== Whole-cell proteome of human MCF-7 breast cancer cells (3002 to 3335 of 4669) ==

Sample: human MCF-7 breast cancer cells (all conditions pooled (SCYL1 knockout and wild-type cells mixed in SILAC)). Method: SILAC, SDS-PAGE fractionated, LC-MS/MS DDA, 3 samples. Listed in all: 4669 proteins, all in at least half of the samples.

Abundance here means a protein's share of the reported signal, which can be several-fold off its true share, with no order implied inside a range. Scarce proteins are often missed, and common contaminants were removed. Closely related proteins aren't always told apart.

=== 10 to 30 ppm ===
gene	accession	protein name
AAMDC	Q9H7C9	Mth938 domain-containing protein
AAR2	Q9Y312	Protein AAR2 homolog
AASDHPPT	Q9NRN7	L-aminoadipate-semialdehyde dehydrogenase-phosphopantetheinyl transferase
ABHD14B	Q96IU4	Putative protein-lysine deacylase ABHD14B
ABHD5	Q8WTS1	1-acylglycerol-3-phosphate O-acyltransferase ABHD5
ACAP2	Q15057	Arf-GAP with coiled-coil, ANK repeat and PH domain-containing protein 2
ACP6	Q9NPH0	Lysophosphatidic acid phosphatase type 6
ACTR1B	P42025	Beta-centractin
ACYP2	P14621	Acylphosphatase-2
ADAM10	O14672	Disintegrin and metalloproteinase domain-containing protein 10
ADAM15	Q13444	Disintegrin and metalloproteinase domain-containing protein 15
AGR3	Q8TD06	Anterior gradient protein 3
ALG1	Q9BT22	Chitobiosyldiphosphodolichol beta-mannosyltransferase
ANAPC2	Q9UJX6	Anaphase-promoting complex subunit 2
ANAPC5	Q9UJX4	Anaphase-promoting complex subunit 5
ANKLE2	Q86XL3	Ankyrin repeat and LEM domain-containing protein 2
ANXA1	P04083	Annexin A1
AP3S1	Q92572	AP-3 complex subunit sigma-1
ARAP1	Q96P48	Arf-GAP with Rho-GAP domain, ANK repeat and PH domain-containing protein 1
ARID1A	O14497	AT-rich interactive domain-containing protein 1A
ARMC1	Q9NVT9	Armadillo repeat-containing protein 1
ARMCX3	Q9UH62	Armadillo repeat-containing X-linked protein 3
ARPC1A	Q92747	Actin-related protein 2/3 complex subunit 1A
ASB9	Q96DX5	Ankyrin repeat and SOCS box protein 9
ASPSCR1	Q9BZE9	Tether containing UBX domain for GLUT4
ATF7IP	Q6VMQ6	Activating transcription factor 7-interacting protein 1
ATG5	Q9H1Y0	Autophagy protein 5
ATP6V1D	Q9Y5K8	V-type proton ATPase subunit D
ATXN2	Q99700	Ataxin-2
BCAP29	Q9UHQ4	B-cell receptor-associated protein 29
BCAR1	P56945	Breast cancer anti-estrogen resistance protein 1
BICD2	Q8TD16	Protein bicaudal D homolog 2
BRD8	Q9H0E9	Bromodomain-containing protein 8
BROX	Q5VW32	BRO1 domain-containing protein BROX
C19orf53	Q9UNZ5	Leydig cell tumor 10 kDa protein homolog
CA12	O43570	Carbonic anhydrase 12
CAMSAP3	Q9P1Y5	Calmodulin-regulated spectrin-associated protein 3
CAPN7	Q9Y6W3	Calpain-7
CBR4	Q8N4T8	3-oxoacyl-[acyl-carrier-protein] reductase
CCDC134	Q9H6E4	Coiled-coil domain-containing protein 134
CDK5	Q00535	Cyclin-dependent kinase 5
CEP164	Q9UPV0	Centrosomal protein of 164 kDa
CFAP20	Q9Y6A4	Cilia- and flagella-associated protein 20
CHRAC1	Q9NRG0	Chromatin accessibility complex protein 1
CIC	Q96RK0	Protein capicua homolog
CLASP1	Q7Z460	CLIP-associating protein 1
CLASP2	O75122	CLIP-associating protein 2
CNNM4	Q6P4Q7	Metal transporter CNNM4
CNOT7	Q9UIV1	CCR4-NOT transcription complex subunit 7
COBLL1	Q53SF7	Cordon-bleu protein-like 1
COG2	Q14746	Conserved oligomeric Golgi complex subunit 2
COG6	Q9Y2V7	Conserved oligomeric Golgi complex subunit 6
COG8	Q96MW5	Conserved oligomeric Golgi complex subunit 8
COMMD10	Q9Y6G5	COMM domain-containing protein 10
COMMD5	Q9GZQ3	COMM domain-containing protein 5
COPS7B	Q9H9Q2	COP9 signalosome complex subunit 7b
CPPED1	Q9BRF8	Serine/threonine-protein phosphatase CPPED1
CRK	P46108	Adapter molecule crk
CSTF2	P33240	Cleavage stimulation factor subunit 2
CTBP1	Q13363	C-terminal-binding protein 1
CUTC	Q9NTM9	Copper homeostasis protein cutC homolog
DCAF7	P61962	DDB1- and CUL4-associated factor 7
DCAF8/PEX19	Q5TAQ9	DDB1- and CUL4-associated factor 8
DDX39A	O00148	ATP-dependent RNA helicase DDX39A
DDX41	Q9UJV9	Probable ATP-dependent RNA helicase DDX41
DDX50	Q9BQ39	ATP-dependent RNA helicase DDX50
DDX55	Q8NHQ9	ATP-dependent RNA helicase DDX55
DENND2B	P78524	DENN domain-containing protein 2B
DHRS2	Q13268	Dehydrogenase/reductase SDR family member 2, mitochondrial
DICER1	Q9UPY3	Endoribonuclease Dicer
DNAH7	Q8WXX0	Dynein axonemal heavy chain 7
DNAJC8	O75937	DnaJ homolog subfamily C member 8
DOHH	Q9BU89	Deoxyhypusine hydroxylase
DTD2	Q96FN9	D-aminoacyl-tRNA deacylase 2
DYNC1LI2	O43237	Cytoplasmic dynein 1 light intermediate chain 2
ECE2	O60344	Endothelin-converting enzyme 2
ECSIT	Q9BQ95	Evolutionarily conserved signaling intermediate in Toll pathway, mitochondrial
ECT2	Q9H8V3	Protein ECT2
EFHD2	Q96C19	EF-hand domain-containing protein D2
ELMO3	Q96BJ8	Engulfment and cell motility protein 3
ELP3	Q9H9T3	Elongator complex protein 3
EMC2	Q15006	ER membrane protein complex subunit 2
EMC3	Q9P0I2	ER membrane protein complex subunit 3
EMC4	Q5J8M3	ER membrane protein complex subunit 4
ENDOD1	O94919	Endonuclease domain-containing 1 protein
ENPP1	P22413	Ectonucleotide pyrophosphatase/phosphodiesterase family member 1
EPN3	Q9H201	Epsin-3
EPS15	P42566	Epidermal growth factor receptor substrate 15
ERBB3	P21860	Receptor tyrosine-protein kinase erbB-3
ESF1	Q9H501	ESF1 homolog
EXD2	Q9NVH0	Exonuclease 3'-5' domain-containing protein 2
EXOC3	O60645	Exocyst complex component 3
FAF1	Q9UNN5	FAS-associated factor 1
FAM210A	Q96ND0	Protein FAM210A
FKBP5	Q13451	Peptidyl-prolyl cis-trans isomerase FKBP5
FPGS	Q05932	Folylpolyglutamate synthase, mitochondrial
FSCN1	Q16658	Fascin
GATAD2A	Q86YP4	Transcriptional repressor p66-alpha
GEMIN6	Q8WXD5	Gem-associated protein 6
GINS3	Q9BRX5	DNA replication complex GINS protein PSF3
GMPR2	Q9P2T1	GMP reductase 2
GNA11	P29992	Guanine nucleotide-binding protein subunit alpha-11
GOLPH3L	Q9H4A5	Golgi phosphoprotein 3-like
GRK2	P25098	Beta-adrenergic receptor kinase 1
GYS1	P13807	Glycogen [starch] synthase, muscle
HARS2	P49590	Histidine--tRNA ligase, mitochondrial
HDAC1	Q13547	Histone deacetylase 1
HINT3	Q9NQE9	Adenosine 5'-monophosphoramidase HINT3
HLTF	Q14527	Helicase-like transcription factor
HMGN2/HMGN3	P05204	Non-histone chromosomal protein HMG-17
HNRNPDL	O14979	Heterogeneous nuclear ribonucleoprotein D-like
HNRNPLL	Q8WVV9	Heterogeneous nuclear ribonucleoprotein L-like
HSD17B8	Q92506	(3R)-3-hydroxyacyl-CoA dehydrogenase
HSDL1	Q3SXM5	Inactive hydroxysteroid dehydrogenase-like protein 1
HSPA14	Q0VDF9	Heat shock 70 kDa protein 14
ICMT	O60725	Protein-S-isoprenylcysteine O-methyltransferase
IKBIP	Q70UQ0	Inhibitor of nuclear factor kappa-B kinase-interacting protein
ILKAP	Q9H0C8	Integrin-linked kinase-associated serine/threonine phosphatase 2C
IPO8	O15397	Importin-8
IRF2BP1	Q8IU81	Interferon regulatory factor 2-binding protein 1
IRF2BPL	Q9H1B7	Probable E3 ubiquitin-protein ligase IRF2BPL
ITCH	Q96J02	E3 ubiquitin-protein ligase Itchy homolog
ITFG1	Q8TB96	T-cell immunomodulatory protein
ITGB5	P18084	Integrin beta-5
ITPA	Q9BY32	Inosine triphosphate pyrophosphatase
JAGN1	Q8N5M9	Protein jagunal homolog 1
KIAA2013	Q8IYS2	Uncharacterized protein KIAA2013
KIF2C	Q99661	Kinesin-like protein KIF2C
KYNU	Q16719	Kynureninase
LACTB	P83111	Serine beta-lactamase-like protein LACTB, mitochondrial
LPCAT3	Q6P1A2	Lysophospholipid acyltransferase 5
LRRC1	Q9BTT6	Leucine-rich repeat-containing protein 1
LYAR	Q9NX58	Cell growth-regulating nucleolar protein
LYSMD2	Q8IV50	LysM and putative peptidoglycan-binding domain-containing protein 2
LZIC	Q8WZA0	Protein LZIC
MANBA	O00462	Beta-mannosidase
MAP1S	Q66K74	Microtubule-associated protein 1S
MAPKAPK2	P49137	MAP kinase-activated protein kinase 2
MARCKSL1	P49006	MARCKS-related protein
MED1	Q15648	Mediator of RNA polymerase II transcription subunit 1
MED13	Q9UHV7	Mediator of RNA polymerase II transcription subunit 13
MED15	Q96RN5	Mediator of RNA polymerase II transcription subunit 15
MED16	Q9Y2X0	Mediator of RNA polymerase II transcription subunit 16
MED20	Q9H944	Mediator of RNA polymerase II transcription subunit 20
MED8	Q96G25	Mediator of RNA polymerase II transcription subunit 8
MFN1	Q8IWA4	Mitofusin-1
MFN2	O95140	Mitofusin-2
MGAT1	P26572	Alpha-1,3-mannosyl-glycoprotein 2-beta-N-acetylglucosaminyltransferase
MLF2	Q15773	Myeloid leukemia factor 2
MLPH	Q9BV36	Melanophilin
MPC2	O95563	Mitochondrial pyruvate carrier 2
MPHOSPH6	Q99547	M-phase phosphoprotein 6
MPV17	P39210	Mitochondrial inner membrane protein Mpv17
MRPL2	Q5T653	Large ribosomal subunit protein uL2m
MRPS18C	Q9Y3D5	Small ribosomal subunit protein bS18m
MT-CO1	P00395	Cytochrome c oxidase subunit 1
MT-ND5	P03915	NADH-ubiquinone oxidoreductase chain 5
MTR	Q99707	Methionine synthase
MZT2B/MZT2A	Q6NZ67	Mitotic-spindle organizing protein 2B
NACC1	Q96RE7	Nucleus accumbens-associated protein 1
NCAPD3	P42695	Condensin-2 complex subunit D3
NCOR1	O75376	Nuclear receptor corepressor 1
NFKB2	Q00653	Nuclear factor NF-kappa-B p100 subunit
NHLRC2	Q8NBF2	NHL repeat-containing protein 2
NINJ1	Q92982	Ninjurin-1
NOA1	Q8NC60	Nitric oxide-associated protein 1
NOTCH3	Q9UM47	Neurogenic locus notch homolog protein 3
NR2F2/NR2F1	P24468	COUP transcription factor 2
NT5DC2	Q9H857	5'-nucleotidase domain-containing protein 2
NUDT2	P50583	Bis(5'-nucleosyl)-tetraphosphatase [asymmetrical]
NUFIP2	Q7Z417	FMR1-interacting protein NUFIP2
OGA	O60502	Protein O-GlcNAcase
PARN	O95453	Poly(A)-specific ribonuclease PARN
PARP14	Q460N5	Protein mono-ADP-ribosyltransferase PARP14
PARVA	Q9NVD7	Alpha-parvin
PAXBP1	Q9Y5B6	PAX3- and PAX7-binding protein 1
PBRM1	Q86U86	Protein polybromo-1
PDE6D	O43924	Retinal rod rhodopsin-sensitive cGMP 3',5'-cyclic phosphodiesterase subunit delta
PFKFB3/PFKFB2	Q16875	6-phosphofructo-2-kinase/fructose-2,6-bisphosphatase 3
PHLDA3	Q9Y5J5	Pleckstrin homology-like domain family A member 3
PITPNB	P48739	Phosphatidylinositol transfer protein beta isoform
PLXNA1	Q9UIW2	Plexin-A1
PNN	Q9H307	Pinin
POGLUT1	Q8NBL1	Protein O-glucosyltransferase 1
POLA2	Q14181	DNA polymerase alpha subunit B
POLG	P54098	DNA polymerase subunit gamma-1
POLR2E	P19388	DNA-directed RNA polymerases I, II, and III subunit RPABC1
POLR2G	P62487	DNA-directed RNA polymerase II subunit RPB7
POMP	Q9Y244	Proteasome maturation protein
PPP2R5C	Q13362	Serine/threonine-protein phosphatase 2A 56 kDa regulatory subunit gamma isoform
PPP4R1	Q8TF05	Serine/threonine-protein phosphatase 4 regulatory subunit 1
PPP4R3B	Q5MIZ7	Serine/threonine-protein phosphatase 4 regulatory subunit 3B
PPP5C	P53041	Serine/threonine-protein phosphatase 5
PPP6R2	O75170	Serine/threonine-protein phosphatase 6 regulatory subunit 2
PRELID3B	Q9Y3B1	PRELI domain containing protein 3B
PRKCI	P41743	Protein kinase C iota type
PSMD10	O75832	26S proteasome non-ATPase regulatory subunit 10
PTBP3	O95758	Polypyrimidine tract-binding protein 3
PUM1	Q14671	Pumilio homolog 1
RAB30	Q15771	Ras-related protein Rab-30
RABL3	Q5HYI8	Rab-like protein 3
RABL6	Q3YEC7	Rab-like protein 6
RBBP4	Q09028	Histone-binding protein RBBP4
RBBP5	Q15291	Retinoblastoma-binding protein 5
RBM10	P98175	RNA-binding protein 10
RBM17	Q96I25	Splicing factor 45
RBM19	Q9Y4C8	Probable RNA-binding protein 19
RBM26	Q5T8P6	RNA-binding protein 26
RBM47	A0AV96	RNA-binding protein 47
REPS1	Q96D71	RalBP1-associated Eps domain-containing protein 1
RETSAT	Q6NUM9	All-trans-retinol 13,14-reductase
RHOB	P62745	Rho-related GTP-binding protein RhoB
RING1	Q06587	E3 ubiquitin-protein ligase RING1
RNASET2	O00584	Ribonuclease T2
RPS6KA4	O75676	Ribosomal protein S6 kinase alpha-4
RRM2B	Q7LG56	Ribonucleoside-diphosphate reductase subunit M2 B
RRP15	Q9Y3B9	RRP15-like protein
RSBN1	Q5VWQ0	Lysine-specific demethylase 9
RTF2	Q9BY42	Replication termination factor 2
RTN1	Q16799	Reticulon-1
RTN4IP1	Q8WWV3	NAD(P)H oxidoreductase RTN4IP1, mitochondrial
SCRN1	Q12765	Secernin-1
SDCBP	O00560	Syntenin-1
SELENOH	Q8IZQ5	Selenoprotein H
SETD3	Q86TU7	Actin-histidine N-methyltransferase
SETD7	Q8WTS6	Histone-lysine N-methyltransferase SETD7
SEZ6L2	Q6UXD5	Seizure 6-like protein 2
SFSWAP	Q12872	Splicing factor, suppressor of white-apricot homolog
SH3GL1	Q99961	Endophilin-A2
SLC25A32	Q9H2D1	Solute carrier family 25 member 32
SLC27A2	O14975	Long-chain fatty acid transport protein 2
SLC5A6	Q9Y289	Sodium-dependent multivitamin transporter
SLITRK6	Q9H5Y7	SLIT and NTRK-like protein 6
SMAP1	Q8IYB5	Stromal membrane-associated protein 1
SMARCAD1	Q9H4L7	SWI/SNF-related matrix-associated actin-dependent regulator of chromatin subfamily A containing DEAD/H box 1
SMARCC1	Q92922	SWI/SNF complex subunit SMARCC1
SMDT1	Q9H4I9	Essential MCU regulator, mitochondrial
SMN1	Q16637	Survival motor neuron protein
SMU1	Q2TAY7	WD40 repeat-containing protein SMU1
SNAP29	O95721	Synaptosomal-associated protein 29
SNX19	Q92543	Sorting nexin-19
SNX6	Q9UNH7	Sorting nexin-6
SON	P18583	Protein SON
SPATS2L	Q9NUQ6	SPATS2-like protein
SPRYD7	Q5W111	SPRY domain-containing protein 7
SRGAP2/SRGAP2B/SRGAP2C	O75044	SLIT-ROBO Rho GTPase-activating protein 2
SSU72	Q9NP77	RNA polymerase II subunit A C-terminal domain phosphatase SSU72
ST14	Q9Y5Y6	Suppressor of tumorigenicity 14 protein
STK10	O94804	Serine/threonine-protein kinase 10
STX5	Q13190	Syntaxin-5
STX7	O15400	Syntaxin-7
SYVN1	Q86TM6	E3 ubiquitin-protein ligase synoviolin
TACC3	Q9Y6A5	Transforming acidic coiled-coil-containing protein 3
TAF4	O00268	Transcription initiation factor TFIID subunit 4
TANC1	Q9C0D5	Protein TANC1
TERF2IP	Q9NYB0	Telomeric repeat-binding factor 2-interacting protein 1
THNSL1	Q8IYQ7	Threonine synthase-like 1
THOC2	Q8NI27	THO complex subunit 2
TIMM17A	Q99595	Mitochondrial import inner membrane translocase subunit Tim17-A
TJP3	O95049	Tight junction protein ZO-3
TLE3	Q04726	Transducin-like enhancer protein 3
TLK2	Q86UE8	Serine/threonine-protein kinase tousled-like 2
TMEM161A	Q9NX61	Transmembrane protein 161A
TMEM223	A0PJW6	Transmembrane protein 223
TMEM41A	Q96HV5	Transmembrane protein 41A
TMEM65	Q6PI78	Transmembrane protein 65
TMSB10	P63313	Thymosin beta-10
TPM1	P09493	Tropomyosin alpha-1 chain
TRAPPC10	P48553	Trafficking protein particle complex subunit 10
TRAPPC2L	Q9UL33	Trafficking protein particle complex subunit 2-like protein
TRIAP1	O43715	TP53-regulated inhibitor of apoptosis 1
TRIO	O75962	Triple functional domain protein
TRIP6	Q15654	Thyroid receptor-interacting protein 6
TSPYL1	Q9H0U9	Testis-specific Y-encoded-like protein 1
TTC1	Q99614	Tetratricopeptide repeat protein 1
TUBGCP3	Q96CW5	Gamma-tubulin complex component 3
TUSC3	Q13454	Dolichyl-diphosphooligosaccharide--protein glycosyltransferase subunit TUSC3
TYSND1	Q2T9J0	Peroxisomal leader peptide-processing protease
UBE2G1	P62253	Ubiquitin-conjugating enzyme E2 G1
UBE2H	P62256	Ubiquitin-conjugating enzyme E2 H
UBE3A	Q05086	Ubiquitin-protein ligase E3A
UBLCP1	Q8WVY7	Ubiquitin-like domain-containing CTD phosphatase 1
UBXN4	Q92575	UBX domain-containing protein 4
UNG	P13051	Uracil-DNA glycosylase
URB2	Q14146	Unhealthy ribosome biogenesis protein 2 homolog
URGCP	Q8TCY9	Up-regulator of cell proliferation
USP13	Q92995	Ubiquitin carboxyl-terminal hydrolase 13
USP24	Q9UPU5	Ubiquitin carboxyl-terminal hydrolase 24
USP34	Q70CQ2	Ubiquitin carboxyl-terminal hydrolase 34
USP47	Q96K76	Ubiquitin carboxyl-terminal hydrolase 47
VARS2	Q5ST30	Valine--tRNA ligase, mitochondrial
VPS4B	O75351	Vacuolar protein sorting-associated protein 4B
VPS8	Q8N3P4	Vacuolar protein sorting-associated protein 8 homolog
WASHC3	Q9Y3C0	WASH complex subunit 3
WDR11	Q9BZH6	WD repeat-containing protein 11
WDR18	Q9BV38	WD repeat-containing protein 18
WRNIP1	Q96S55	ATPase WRNIP1
XAB2	Q9HCS7	Pre-mRNA-splicing factor SYF1
XPNPEP3	Q9NQH7	Xaa-Pro aminopeptidase 3
XPO6	Q96QU8	Exportin-6
YIF1A	O95070	Protein YIF1A
ZC3H18	Q86VM9	Zinc finger CCCH domain-containing protein 18
ZGPAT	Q8N5A5	Zinc finger CCCH-type with G patch domain-containing protein
ZNF185	O15231	Zinc finger protein 185
ZNF622	Q969S3	Cytoplasmic 60S subunit biogenesis factor ZNF622
ZPR1	O75312	Zinc finger protein ZPR1

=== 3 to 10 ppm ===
gene name	accession	description
AKAP8L	Q9ULX6	A-kinase anchor protein 8-like
ARFGEF1	Q9Y6D6	Brefeldin A-inhibited guanine nucleotide-exchange protein 1
CDK7	P50613	Cyclin-dependent kinase 7
CLCN7	P51798	H(+)/Cl(-) exchange transporter 7
COMTD1	Q86VU5	Catechol O-methyltransferase domain-containing protein 1
COQ5	Q5HYK3	2-methoxy-6-polyprenyl-1,4-benzoquinol methylase, mitochondrial
GATAD2B	Q8WXI9	Transcriptional repressor p66-beta
GGCX	P38435	Vitamin K-dependent gamma-carboxylase
HBS1L	Q9Y450	HBS1-like protein
METTL9	Q9H1A3	Protein-L-histidine N-pros-methyltransferase
MFF	Q9GZY8	Mitochondrial fission factor
NDC1	Q9BTX1	Nucleoporin NDC1
NUDT9	Q9BW91	ADP-ribose pyrophosphatase, mitochondrial
PHLDA2	Q53GA4	Pleckstrin homology-like domain family A member 2
PPP1R13L	Q8WUF5	RelA-associated inhibitor
PRIM1	P49642	DNA primase small subunit
RHPN2	Q8IUC4	Rhophilin-2
ROCK1	Q13464	Rho-associated protein kinase 1
SCO2	O43819	Protein SCO2 homolog, mitochondrial
SEC62	Q99442	Translocation protein SEC62
SELENOS	Q9BQE4	Selenoprotein S
SHOC2	Q9UQ13	Leucine-rich repeat protein SHOC-2
SHPK	Q9UHJ6	Sedoheptulokinase
TBC1D23	Q9NUY8	TBC1 domain family member 23
TRAPPC4	Q9Y296	Trafficking protein particle complex subunit 4
TRMT1	Q9NXH9	tRNA (guanine(26)-N(2))-dimethyltransferase
VMA22	Q96NT0	Vacuolar ATPase assembly protein VMA22
ZZEF1	O43149	Zinc finger ZZ-type and EF-hand domain-containing protein 1